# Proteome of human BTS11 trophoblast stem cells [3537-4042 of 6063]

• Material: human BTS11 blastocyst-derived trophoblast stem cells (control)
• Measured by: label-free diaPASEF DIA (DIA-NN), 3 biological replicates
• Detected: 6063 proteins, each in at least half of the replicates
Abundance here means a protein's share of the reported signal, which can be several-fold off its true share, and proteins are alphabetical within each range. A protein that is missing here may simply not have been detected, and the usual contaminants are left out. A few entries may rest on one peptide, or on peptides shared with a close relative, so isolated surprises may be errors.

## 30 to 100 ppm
• ABCC3/ABCC1 – ATP-binding cassette sub-family C member 3
• ACAA1 – 3-ketoacyl-CoA thiolase, peroxisomal
• AJUBA – LIM domain-containing protein ajuba
• AK4 – Adenylate kinase 4, mitochondrial
• ALPP/ALPG – Alkaline phosphatase, placental type
• ANXA8/ANXA8L1 – Annexin A8
• ARMC8 – Armadillo repeat-containing protein 8
• ASL – Argininosuccinate lyase
• ATL3 – Atlastin-3
• B2M – Beta-2-microglobulin
• BCL2L13 – Bcl-2-like protein 13
• BPHL – Serine hydrolase BPHL
• BRK1 – Protein BRICK1
• CAAP1 – Caspase activity and apoptosis inhibitor 1
• CADM1 – Cell adhesion molecule 1
• CANT1 – Soluble calcium-activated nucleotidase 1
• CASP8 – Caspase-8
• CCDC22 – Coiled-coil domain-containing protein 22
• CCDC86 – Coiled-coil domain-containing protein 86
• CDC20 – Cell division cycle protein 20 homolog
• CDC42BPA/CDC42BPB – Serine/threonine-protein kinase MRCK alpha
• CDK16/CDK17 – Cyclin-dependent kinase 16
• CDK4 – Cyclin-dependent kinase 4
• CDKL5/PRKD3/CDKL1/… – Cyclin-dependent kinase-like 5
• CDKN1A – Cyclin-dependent kinase inhibitor 1
• CERS2 – Ceramide synthase 2
• CHID1 – Chitinase domain-containing protein 1
• CHST14 – Carbohydrate sulfotransferase 14
• CLN5 – Bis(monoacylglycero)phosphate synthase CLN5
• CMSS1 – Protein CMSS1
• CNBP – CCHC-type zinc finger nucleic acid binding protein
• CNOT2 – CCR4-NOT transcription complex subunit 2
• COA6 – Cytochrome c oxidase assembly factor 6 homolog
• COBLL1 – Cordon-bleu protein-like 1
• COG1 – Conserved oligomeric Golgi complex subunit 1
• COMMD3 – COMM domain-containing protein 3
• COMMD8 – COMM domain-containing protein 8
• DDX28 – Probable ATP-dependent RNA helicase DDX28
• DDX43 – Probable ATP-dependent RNA helicase DDX43
• DEGS1 – Sphingolipid delta(4)-desaturase DES1
• DENND2D – DENN domain-containing protein 2D
• DPF2 – Zinc finger protein ubi-d4
• DTD1 – D-aminoacyl-tRNA deacylase 1
• E2F4 – Transcription factor E2F4
• EFL1 – Elongation factor-like GTPase 1
• EGLN1 – Egl nine homolog 1
• EPB41/EPB41L3 – Protein 4.1
• EXOSC7 – Exosome complex component RRP42
• FAM91A1 – Protein FAM91A1
• FHOD1 – FH1/FH2 domain-containing protein 1
• FIS1 – Mitochondrial fission 1 protein
• FNBP1 – Formin-binding protein 1
• GABPA – GA-binding protein alpha chain
• GATA3 – Trans-acting T-cell-specific transcription factor GATA-3
• GBE1 – 1,4-alpha-glucan-branching enzyme
• GINS3 – DNA replication complex GINS protein PSF3
• GINS4 – DNA replication complex GINS protein SLD5
• GLRX5 – Glutaredoxin-related protein 5, mitochondrial
• GOLGA5 – Golgin subfamily A member 5
• GOLGA7 – Golgin subfamily A member 7
• GOSR1 – Golgi SNAP receptor complex member 1
• GPAT4 – Glycerol-3-phosphate acyltransferase 4
• GTPBP6 – Putative GTP-binding protein 6
• GUF1 – Translation factor GUF1, mitochondrial
• HAUS6 – HAUS augmin-like complex subunit 6
• HEATR3 – HEAT repeat-containing protein 3
• HELLS – Lymphoid-specific helicase
• IVNS1ABP – Influenza virus NS1A-binding protein
• KIAA1143 – Uncharacterized protein KIAA1143
• KSR1 – Kinase suppressor of Ras 1
• L1CAM – Neural cell adhesion molecule L1
• LIPA – Lysosomal acid lipase/cholesteryl ester hydrolase
• MAP2K4 – Dual specificity mitogen-activated protein kinase kinase 4
• MAPK8/MAPK9/MAPK10 – Mitogen-activated protein kinase 8
• MARK2 – Serine/threonine-protein kinase MARK2
• MCAT – Malonyl-CoA-acyl carrier protein transacylase, mitochondrial
• MDC1 – Mediator of DNA damage checkpoint protein 1
• MED18 – Mediator of RNA polymerase II transcription subunit 18
• METTL1 – tRNA (guanine-N(7)-)-methyltransferase
• MIA3 – Transport and Golgi organization protein 1 homolog
• MPHOSPH6 – M-phase phosphoprotein 6
• MRM3 – rRNA methyltransferase 3, mitochondrial
• MRPL40 – Large ribosomal subunit protein mL40
• MYO9A/MYO9B – Unconventional myosin-IXa
• NCEH1 – Neutral cholesterol ester hydrolase 1
• NDC1 – Nucleoporin NDC1
• NDUFB5 – NADH dehydrogenase [ubiquinone] 1 beta subcomplex subunit 5, mitochondrial
• NELFCD – Negative elongation factor C/D
• NOA1 – Nitric oxide-associated protein 1
• NOL6 – Nucleolar protein 6
• NRBF2 – Nuclear receptor-binding factor 2
• NUDT16 – U8 snoRNA-decapping enzyme
• NUDT9 – ADP-ribose pyrophosphatase, mitochondrial
• PDCL3 – Phosducin-like protein 3
• PHAX – Phosphorylated adapter RNA export protein
• PIGBOS1 – Protein PIGBOS1
• PLEKHA5 – Pleckstrin homology domain-containing family A member 5
• POLDIP3 – Polymerase delta-interacting protein 3
• PON2 – Serum paraoxonase/arylesterase 2
• PPIL4 – Peptidyl-prolyl cis-trans isomerase-like 4
• PPIP5K2 – Inositol hexakisphosphate and diphosphoinositol-pentakisphosphate kinase 2
• PPP1R8 – Nuclear inhibitor of protein phosphatase 1
• PRKAA2/PRKAA1 – 5'-AMP-activated protein kinase catalytic subunit alpha-2
• PRKCI – Protein kinase C iota type
• PTPN6 – Tyrosine-protein phosphatase non-receptor type 6
• PXMP2 – Peroxisomal membrane protein 2
• QRSL1 – Glutamyl-tRNA(Gln) amidotransferase subunit A, mitochondrial
• RFK – Riboflavin kinase
• RNF40 – E3 ubiquitin-protein ligase BRE1B
• ROMO1 – Reactive oxygen species modulator 1
• RPUSD3 – Mitochondrial mRNA pseudouridine synthase RPUSD3
• SAP30BP – SAP30-binding protein
• SCAMP1 – Secretory carrier-associated membrane protein 1
• SCAMP4 – Secretory carrier-associated membrane protein 4
• SDC4 – Syndecan-4
• SEC61G – Protein transport protein Sec61 subunit gamma
• SELENOF – Selenoprotein F
• SEMA4C – Semaphorin-4C
• SIGMAR1 – Sigma non-opioid intracellular receptor 1
• SLC12A5/SLC12A6/SLC12A4 – Solute carrier family 12 member 5
• SLC25A22 – Mitochondrial glutamate carrier 1
• SMAP1 – Stromal membrane-associated protein 1
• SMARCA4 – SWI/SNF-related matrix-associated actin-dependent regulator of chromatin subfamily A member 4
• SMIM12 – Small integral membrane protein 12
• STX8 – Syntaxin-8
• TARBP2 – RISC-loading complex subunit TARBP2
• TBC1D5 – TBC1 domain family member 5
• TBCC – Tubulin-specific chaperone C
• THEM4 – Acyl-coenzyme A thioesterase THEM4
• TIMM21 – Mitochondrial import inner membrane translocase subunit Tim21
• TLE3 – Transducin-like enhancer protein 3
• TMEM106B – Transmembrane protein 106B
• TMEM120A – Transmembrane protein 120A
• TMEM40 – Transmembrane protein 40
• TMEM63A – Mechanosensitive cation channel TMEM63A
• TMEM87A – Transmembrane protein 87A
• TNFAIP8 – Tumor necrosis factor alpha-induced protein 8
• TRIM24 – Transcription intermediary factor 1-alpha
• TRIP4 – Activating signal cointegrator 1
• TRMT2A – tRNA (uracil-5-)-methyltransferase homolog A
• TTC7B – Tetratricopeptide repeat protein 7B
• UBE3C – Ubiquitin-protein ligase E3C
• UBTF – Nucleolar transcription factor 1
• UFSP2 – Ufm1-specific protease 2
• UNC119B – Protein unc-119 homolog B
• UNC13D – Protein unc-13 homolog D
• USP16 – Ubiquitin carboxyl-terminal hydrolase 16
• VPS33A – Vacuolar protein sorting-associated protein 33A
• VPS52 – Vacuolar protein sorting-associated protein 52 homolog
• YTHDC1 – YTH domain-containing protein 1
• YTHDC2 – 3'-5' RNA helicase YTHDC2
• ZFYVE16 – Zinc finger FYVE domain-containing protein 16
• ZMIZ2/ZMIZ1 – Zinc finger MIZ domain-containing protein 2
• ZNF598 – E3 ubiquitin-protein ligase ZNF598

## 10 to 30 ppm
• AATF – Protein AATF
• ABCB8 – Mitochondrial potassium channel ATP-binding subunit
• ABCC1 – Multidrug resistance-associated protein 1
• ACP2 – Lysosomal acid phosphatase
• ADAM15 – Disintegrin and metalloproteinase domain-containing protein 15
• ADAM17 – Disintegrin and metalloproteinase domain-containing protein 17
• AFG2B – ATPase family gene 2 protein homolog B
• AGO2 – Protein argonaute-2
• AGPAT1 – 1-acyl-sn-glycerol-3-phosphate acyltransferase alpha
• AHCTF1 – Protein ELYS
• AHCYL2 – Adenosylhomocysteinase 3
• AKAP17A – A-kinase anchor protein 17A
• ALAS1 – 5-aminolevulinate synthase, non-specific, mitochondrial
• ANAPC1 – Anaphase-promoting complex subunit 1
• ANAPC7 – Anaphase-promoting complex subunit 7
• ANKRD2 – Ankyrin repeat domain-containing protein 2
• AP3S2 – AP-3 complex subunit sigma-2
• ARIH2 – E3 ubiquitin-protein ligase ARIH2
• ASAP1 – Arf-GAP with SH3 domain, ANK repeat and PH domain-containing protein 1
• ASPH – Aspartyl/asparaginyl beta-hydroxylase
• ATG12 – Ubiquitin-like protein ATG12
• AURKAIP1 – Small ribosomal subunit protein mS38
• B3GAT3 – Galactosylgalactosylxylosylprotein 3-beta-glucuronosyltransferase 3
• B4GAT1 – Beta-1,4-glucuronyltransferase 1
• BCAR1 – Breast cancer anti-estrogen resistance protein 1
• BCR – Breakpoint cluster region protein
• BCS1L – Mitochondrial chaperone BCS1
• BET1 – BET1 homolog
• BICD2 – Protein bicaudal D homolog 2
• BLOC1S1 – Biogenesis of lysosome-related organelles complex 1 subunit 1
• BRAT1 – Integrator complex assembly factor BRAT1
• C11orf54 – Ester hydrolase C11orf54
• C1GALT1C1 – C1GALT1-specific chaperone 1
• C6orf132 – Uncharacterized protein C6orf132
• CCDC93 – Coiled-coil domain-containing protein 93
• CCNH – Cyclin-H
• CDK13/CDK12 – Cyclin-dependent kinase 13
• CDK5 – Cyclin-dependent kinase 5
• CDO1 – Cysteine dioxygenase type 1
• CDS2 – Phosphatidate cytidylyltransferase 2
• CFAP298 – Cilia- and flagella-associated protein 298
• CHD1L – Chromodomain-helicase-DNA-binding protein 1-like
• CHKA – Choline kinase alpha
• CKS2 – Cyclin-dependent kinases regulatory subunit 2
• CLK3 – Dual specificity protein kinase CLK3
• CNEP1R1 – Nuclear envelope phosphatase-regulatory subunit 1
• CNPY3 – Protein canopy homolog 3
• CRIP2 – Cysteine-rich protein 2
• CRLF3 – Cytokine receptor-like factor 3
• CSNK1G2/CSNK1G1/CSNK1G3 – Casein kinase I isoform gamma-2
• CTDNEP1 – CTD nuclear envelope phosphatase 1
• CTPS2 – CTP synthase 2
• CYBA – Cytochrome b-245 light chain
• CYFIP2 – Cytoplasmic FMR1-interacting protein 2
• CYRIA – CYFIP-related Rac1 interactor A
• DCAF1 – DDB1- and CUL4-associated factor 1
• DCTN6 – Dynactin subunit 6
• DCUN1D5 – DCN1-like protein 5
• DDX10 – Probable ATP-dependent RNA helicase DDX10
• DDX51 – ATP-dependent RNA helicase DDX51
• DDX52 – Probable ATP-dependent RNA helicase DDX52
• DECR2 – Peroxisomal 2,4-dienoyl-CoA reductase [(3E)-enoyl-CoA-producing]
• DENND4C – DENN domain-containing protein 4C
• DHPS – Deoxyhypusine synthase
• DHX37 – Probable ATP-dependent RNA helicase DHX37
• DLGAP5 – Disks large-associated protein 5
• DMD – Dystrophin
• DNAJB12 – DnaJ homolog subfamily B member 12
• DNAJB4 – DnaJ homolog subfamily B member 4
• DOCK1 – Dedicator of cytokinesis protein 1
• DOCK6/DOCK7 – Dedicator of cytokinesis protein 6
• DPCD – Protein DPCD
• DUS2 – tRNA-dihydrouridine(20) synthase [NAD(P)+]-like
• DVL3 – Segment polarity protein dishevelled homolog DVL-3
• DYNLT1 – Dynein light chain Tctex-type 1
• ECD – Protein ecdysoneless homolog
• EHHADH – Peroxisomal bifunctional enzyme
• EHMT2 – Histone-lysine N-methyltransferase EHMT2
• EIF2D – Eukaryotic translation initiation factor 2D
• ELMO1 – Engulfment and cell motility protein 1
• EML1/EML2/EML5/… – Echinoderm microtubule-associated protein-like 1
• ERCC2 – General transcription and DNA repair factor IIH helicase subunit XPD
• ERCC3 – General transcription and DNA repair factor IIH helicase/translocase subunit XPB
• ESF1 – ESF1 homolog
• EXOC6B – Exocyst complex component 6B
• FAHD2A – Oxaloacetate tautomerase FAHD2A, mitochondrial
• FAM114A1 – Protein NOXP20
• FAM118B – Protein FAM118B
• FAM210A – Protein FAM210A
• FANCD2 – Fanconi anemia group D2 protein
• FBLIM1 – Filamin-binding LIM protein 1
• FBXL12 – F-box/LRR-repeat protein 12
• FCHO2 – F-BAR domain only protein 2
• FECH – Ferrochelatase, mitochondrial
• FGD3 – FYVE, RhoGEF and PH domain-containing protein 3
• FLAD1 – FAD synthase
• FMNL2 – Formin-like protein 2
• FMR1 – Fragile X messenger ribonucleoprotein 1
• FTH1 – Ferritin heavy chain
• GAB2 – GRB2-associated-binding protein 2
• GDPD3 – Lysophospholipase D GDPD3
• GFER – FAD-linked sulfhydryl oxidase ALR
• GJA1 – Gap junction alpha-1 protein
• GLE1 – mRNA export factor GLE1
• GLT8D1 – Glycosyltransferase 8 domain-containing protein 1
• GNAL/GNAS – Guanine nucleotide-binding protein G(olf) subunit alpha
• GNL2 – Nucleolar GTP-binding protein 2
• GOLGA3 – Golgin subfamily A member 3
• GPD1L – Glycerol-3-phosphate dehydrogenase 1-like protein
• GPD2 – Glycerol-3-phosphate dehydrogenase, mitochondrial
• GRN – Progranulin
• GSTZ1 – Maleylacetoacetate isomerase
• GULP1 – PTB domain-containing engulfment adapter protein 1
• GYG1 – Glycogenin-1
• HAGH – Hydroxyacylglutathione hydrolase, mitochondrial
• HAUS8 – HAUS augmin-like complex subunit 8
• HECTD1 – E3 ubiquitin-protein ligase HECTD1
• HIP1 – Huntingtin-interacting protein 1
• HMGCL – Hydroxymethylglutaryl-CoA lyase, mitochondrial
• HMGCR – 3-hydroxy-3-methylglutaryl-coenzyme A reductase
• HNRNPLL – Heterogeneous nuclear ribonucleoprotein L-like
• HOMER1 – Homer protein homolog 1
• HPGD – 15-hydroxyprostaglandin dehydrogenase [NAD(+)]
• HSF1 – Heat shock factor protein 1
• HSPA13 – Heat shock 70 kDa protein 13
• HTT – Huntingtin
• IFITM1/IFITM3/IFITM2 – Interferon-induced transmembrane protein 1
• IKBKG – NF-kappa-B essential modulator
• ILVBL – 2-hydroxyacyl-CoA lyase 2
• IMP3 – U3 small nucleolar ribonucleoprotein protein IMP3
• IMP4 – U3 small nucleolar ribonucleoprotein protein IMP4
• INPPL1 – Phosphatidylinositol 3,4,5-trisphosphate 5-phosphatase 2
• INTS3 – Integrator complex subunit 3
• IPO8 – Importin-8
• ITGB5 – Integrin beta-5
• ITPR2 – Inositol 1,4,5-trisphosphate-gated calcium channel ITPR2
• ITSN2 – Intersectin-2
• KALRN/TRIO – Kalirin
• KIAA0319L – Dyslexia-associated protein KIAA0319-like protein
• KIF11 – Kinesin-like protein KIF11
• KIF1B – Kinesin-like protein KIF1B
• KIF2B/KIF2C – Kinesin-like protein KIF2B
• KIN – DNA/RNA-binding protein KIN17
• KLHDC4 – Kelch domain-containing protein 4
• KPNA1 – Importin subunit alpha-5
• KRR1 – KRR1 small subunit processome component homolog
• KTI12 – Protein KTI12 homolog
• LACTB – Serine beta-lactamase-like protein LACTB, mitochondrial
• LACTB2 – Endoribonuclease LACTB2
• LAMB3 – Laminin subunit beta-3
• LDAH – Lipid droplet-associated hydrolase
• LEO1 – RNA polymerase-associated protein LEO1
• LGALS8 – Galectin-8
• LIG4 – DNA ligase 4
• LLGL1 – Lethal(2) giant larvae protein homolog 1
• LPCAT1 – Lysophosphatidylcholine acyltransferase 1
• LRRC1 – Leucine-rich repeat-containing protein 1
• LRRC57 – Leucine-rich repeat-containing protein 57
• LRSAM1 – E3 ubiquitin-protein ligase LRSAM1
• LYPD3 – Ly6/PLAUR domain-containing protein 3
• LYRM2 – LYR motif-containing protein 2
• MAEA – E3 ubiquitin-protein transferase MAEA
• MAP7D1 – MAP7 domain-containing protein 1
• MB21D2 – Nucleotidyltransferase MB21D2
• MED17 – Mediator of RNA polymerase II transcription subunit 17
• MED25/PTOV1 – Mediator of RNA polymerase II transcription subunit 25
• MED4 – Mediator of RNA polymerase II transcription subunit 4
• METTL14 – N(6)-adenosine-methyltransferase non-catalytic subunit METTL14
• MFGE8 – Lactadherin
• MFNG/HSD11B2 – Beta-1,3-N-acetylglucosaminyltransferase manic fringe
• MGAT2 – Alpha-1,6-mannosyl-glycoprotein 2-beta-N-acetylglucosaminyltransferase
• MGME1 – Mitochondrial genome maintenance exonuclease 1
• MICOS13 – MICOS complex subunit MIC13
• MOB2 – MOB kinase activator 2
• MOCS2 – Molybdopterin synthase sulfur carrier subunit
• MPG – DNA-3-methyladenine glycosylase
• MPHOSPH10 – U3 small nucleolar ribonucleoprotein protein MPP10
• MRPL28 – Large ribosomal subunit protein bL28m
• MRPL34 – Large ribosomal subunit protein bL34m
• MRPL35 – Large ribosomal subunit protein bL35m
• MRTFA/MRTFB – Myocardin-related transcription factor A
• MSX1/MSX2 – Homeobox protein MSX-1
• MT-ND6 – NADH-ubiquinone oxidoreductase chain 6
• MTFP1 – Mitochondrial fission process protein 1
• MTIF2 – Translation initiation factor IF-2, mitochondrial
• MTOR – Serine/threonine-protein kinase mTOR
• MTPAP – Poly(A) RNA polymerase, mitochondrial
• MTR – Methionine synthase
• MYO1E – Unconventional myosin-Ie
• NAA30 – N-alpha-acetyltransferase 30
• NANP – N-acylneuraminate-9-phosphatase
• NDC80 – Kinetochore protein NDC80 homolog
• NDUFA7 – NADH dehydrogenase [ubiquinone] 1 alpha subcomplex subunit 7
• NEDD4 – E3 ubiquitin-protein ligase NEDD4
• NEFL/NEFM/VIM/… – Neurofilament light polypeptide
• NEK6 – Serine/threonine-protein kinase Nek6
• NGDN – Neuroguidin
• NME3 – Nucleoside diphosphate kinase 3
• NME7 – Nucleoside diphosphate kinase homolog 7
• NPC1 – NPC intracellular cholesterol transporter 1
• NR2F1/NR2F2 – COUP transcription factor 1
• NT5C – 5'(3')-deoxyribonucleotidase, cytosolic type
• NT5C3B – 7-methylguanosine phosphate-specific 5'-nucleotidase
• NUDT12 – NAD-capped RNA hydrolase NUDT12
• NUDT16L1 – Tudor-interacting repair regulator protein
• OS9 – Protein OS-9
• OSBPL8 – Oxysterol-binding protein-related protein 8
• OSGEP – tRNA N6-adenosine threonylcarbamoyltransferase
• OSGEPL1 – tRNA N6-adenosine threonylcarbamoyltransferase, mitochondrial
• OTUD6B – Deubiquitinase OTUD6B
• OXCT1 – Succinyl-CoA:3-ketoacid coenzyme A transferase 1, mitochondrial
• PALS1 – Protein PALS1
• PALS2 – Protein PALS2
• PARP4 – Protein mono-ADP-ribosyltransferase PARP4
• PCK2 – Phosphoenolpyruvate carboxykinase [GTP], mitochondrial
• PDCD2L – Programmed cell death protein 2-like
• PDCD4 – Programmed cell death protein 4
• PDPK1/PDPK2P – 3-phosphoinositide-dependent protein kinase 1
• PHLDB2 – Pleckstrin homology-like domain family B member 2
• PKHD1L1/CEMIP2 – Fibrocystin-L
• PLBD1 – Phospholipase B-like 1
• PLCG1 – 1-phosphatidylinositol 4,5-bisphosphate phosphodiesterase gamma-1
• PLEKHF2 – Pleckstrin homology domain-containing family F member 2
• PLK1 – Serine/threonine-protein kinase PLK1
• PLXNA3/PLXNA1 – Plexin-A3
• POLA2 – DNA polymerase alpha subunit B
• POLR2K – DNA-directed RNA polymerases I, II, and III subunit RPABC4
• PPFIA1 – Liprin-alpha-1
• PPM1F – Protein phosphatase 1F
• PPP1R9B – Neurabin-2
• PPP6R1 – Serine/threonine-protein phosphatase 6 regulatory subunit 1
• PPT2 – Lysosomal thioesterase PPT2
• PREPL – Prolyl endopeptidase-like
• PRP4K – Serine/threonine-protein kinase PRP4 homolog
• PRRC2A – Protein PRRC2A
• PRTFDC1 – Phosphoribosyltransferase domain-containing protein 1
• PSME3IP1 – PSME3-interacting protein
• PTN – Pleiotrophin
• PURB – Transcriptional regulator protein Pur-beta
• QSOX2 – Sulfhydryl oxidase 2
• QTRT2 – Queuine tRNA-ribosyltransferase accessory subunit 2
• RAB20 – Ras-related protein Rab-20
• RAB22A – Ras-related protein Rab-22A
• RAB24 – Ras-related protein Rab-24
• RABAC1 – Prenylated Rab acceptor protein 1
• RABL3 – Rab-like protein 3
• RACGAP1 – Rac GTPase-activating protein 1
• RANBP10 – Ran-binding protein 10
• RANBP9 – Ran-binding protein 9
• RB1 – Retinoblastoma-associated protein
• RBM27 – RNA-binding protein 27
• RCC1L – RCC1-like G exchanging factor-like protein
• REEP4 – Receptor expression-enhancing protein 4
• RETSAT – All-trans-retinol 13,14-reductase
• RFT1 – Man(5)GlcNAc(2)-PP-dolichol translocation protein RFT1
• RNF2 – E3 ubiquitin-protein ligase RING2
• RNF213 – E3 ubiquitin-protein ligase RNF213
• RPP38 – Ribonuclease P protein subunit p38
• RPS4Y1/RPS4Y2 – Small ribosomal subunit protein eS4, Y isoform 1
• RRP1B – Ribosomal RNA processing protein 1 homolog B
• RRP7A/RRP7BP – Ribosomal RNA-processing protein 7 homolog A
• RTKN – Rhotekin
• RUSF1 – RUS family member 1
• RXRA – Retinoic acid receptor RXR-alpha
• RYBP – RING1 and YY1-binding protein
• SAP130 – Histone deacetylase complex subunit SAP130
• SCAF4/SCAF8 – SR-related and CTD-associated factor 4
• SCO2 – Protein SCO2 homolog, mitochondrial
• SCRN2 – Secernin-2
• SFSWAP – Splicing factor, suppressor of white-apricot homolog
• SGTB – Small glutamine-rich tetratricopeptide repeat-containing protein beta
• SHROOM2 – Protein Shroom2
• SLAIN2 – SLAIN motif-containing protein 2
• SLC25A35 – Solute carrier family 25 member 35
• SLC37A4 – Glucose-6-phosphate exchanger SLC37A4
• SLC43A2 – Large neutral amino acids transporter small subunit 4
• SLC4A2 – Anion exchange protein 2
• SLC6A2/SLC6A6/SLC6A8/… – Sodium-dependent noradrenaline transporter
• SMAP – Small acidic protein
• SMARCA1 – SWI/SNF-related matrix-associated actin-dependent regulator of chromatin subfamily A member 1
• SNX8 – Sorting nexin-8
• SPG21 – Maspardin
• SPIN1 – Spindlin-1
• SPOUT1 – 28S rRNA (uridine-N(3))-methyltransferase
• SPR – Sepiapterin reductase
• SRA1 – Steroid receptor RNA activator 1
• SRGAP2 – SLIT-ROBO Rho GTPase-activating protein 2
• STAG2/STAG1 – Cohesin subunit SA-2
• STAM – Signal transducing adapter molecule 1
• STAMBP – STAM-binding protein
• STIM1 – Stromal interaction molecule 1
• SUN1 – SUN domain-containing protein 1
• SVIL – Supervillin
• SVIP – Small VCP/p97-interacting protein
• SYAP1 – Synapse-associated protein 1
• SYNE1/SYNE2 – Nesprin-1
• TAF12 – Transcription initiation factor TFIID subunit 12
• TAOK3 – Serine/threonine-protein kinase TAO3
• TAP2/ABCB10/ABCB8 – Antigen peptide transporter 2
• TAX1BP3 – Tax1-binding protein 3
• TBC1D17 – TBC1 domain family member 17
• TBK1 – Serine/threonine-protein kinase TBK1
• TIMM10B – Mitochondrial import inner membrane translocase subunit Tim10 B
• TIMM8B – Mitochondrial import inner membrane translocase subunit Tim8 B
• TJP3 – Tight junction protein ZO-3
• TM9SF1 – Transmembrane 9 superfamily member 1
• TMA16 – Translation machinery-associated protein 16
• TMEM123 – Porimin
• TMEM165 – Putative divalent cation/proton antiporter TMEM165
• TMEM230 – Transmembrane protein 230
• TMEM245 – Transmembrane protein 245
• TMEM263 – Transmembrane protein 263
• TMOD2/TMOD3 – Tropomodulin-2
• TMX4 – Thioredoxin-related transmembrane protein 4
• TNNI3K – Serine/threonine-protein kinase TNNI3K
• TOE1 – Target of EGR1 protein 1
• TOP2B – DNA topoisomerase 2-beta
• TPBG – Trophoblast glycoprotein
• TRAPPC12 – Trafficking protein particle complex subunit 12
• TRAPPC13 – Trafficking protein particle complex subunit 13
• TRIM11 – E3 ubiquitin-protein ligase TRIM11
• TRIM21 – E3 ubiquitin-protein ligase TRIM21
• TRIP11 – Thyroid receptor-interacting protein 11
• TRMT1L – tRNA (guanine(27)-N(2))-dimethyltransferase
• TRMT6 – tRNA (adenine(58)-N(1))-methyltransferase non-catalytic subunit TRM6
• TSEN54 – tRNA-splicing endonuclease subunit Sen54
• TSPAN14 – Tetraspanin-14
• TSPAN9 – Tetraspanin-9
• TTI1 – TELO2-interacting protein 1 homolog
• TUBGCP3 – Gamma-tubulin complex component 3
• TUFT1 – Tuftelin
• UBL7 – Ubiquitin-like protein 7
• UPF2 – Regulator of nonsense transcripts 2
• USP25 – Ubiquitin carboxyl-terminal hydrolase 25
• VCPIP1 – Deubiquitinating protein VCPIP1
• VIPAS39 – Spermatogenesis-defective protein 39 homolog
• VPS11 – Vacuolar protein sorting-associated protein 11 homolog
• VPS26B – Vacuolar protein sorting-associated protein 26B
• VPS35L – VPS35 endosomal protein-sorting factor-like
• VPS53 – Vacuolar protein sorting-associated protein 53 homolog
• VWA1 – von Willebrand factor A domain-containing protein 1
• WASH3P/WASH2P – Putative WAS protein family homolog 3
• WDR11 – WD repeat-containing protein 11
• WDR46 – WD repeat-containing protein 46
• WRNIP1 – ATPase WRNIP1
• XPC – DNA repair protein complementing XP-C cells
• XPNPEP3 – Xaa-Pro aminopeptidase 3
• XRCC3 – DNA repair protein XRCC3
• YIF1A – Protein YIF1A
• YLPM1 – YLP motif-containing protein 1
• YTHDF2 – YTH domain-containing family protein 2
• ZC3H11A – Zinc finger CCCH domain-containing protein 11A